## Neurospora crassa Zinc finger containing protein (NCU01795) [Q1K552]

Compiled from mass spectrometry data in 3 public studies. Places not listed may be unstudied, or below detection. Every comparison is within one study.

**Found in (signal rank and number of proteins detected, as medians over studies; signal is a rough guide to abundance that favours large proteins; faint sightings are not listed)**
mycelium: rank 1200 of 3600 (1 study)
cultured cells: rank 1200 of 3200 (2 studies, 990 to 1500)
conidia: rank 1900 of 3600 (1 study)